== F-box only protein 4 (Fbxo4), Rattus norvegicus ==

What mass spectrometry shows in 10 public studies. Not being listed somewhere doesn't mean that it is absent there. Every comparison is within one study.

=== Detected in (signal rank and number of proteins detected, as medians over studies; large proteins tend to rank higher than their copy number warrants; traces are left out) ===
* liver; no. 2200 of 4200 (4 studies, 1600 to 3100)
* prostate; no. 2400 of 3900 (1 study)
* NR8383 cells; no. 3100 of 6000 (1 study)
* kidney; no. 4000 of 7600 (2 studies, 3000 to 5000)
* heart; no. 4600 of 6700 (1 study)
* neurointermediate lobe of pituitary; no. 4900 of 7800 (1 study)

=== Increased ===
* 3 days of differentiation vs undifferentiated myoblasts — membrane-enriched fraction of rat L6 myoblast cell line differentiated into myotubes — 1.5× (n=3)
* 7-day myotubes vs undifferentiated myoblasts — membrane-enriched fraction of rat L6 myoblast cell line differentiated into myotubes — 2× (n=3)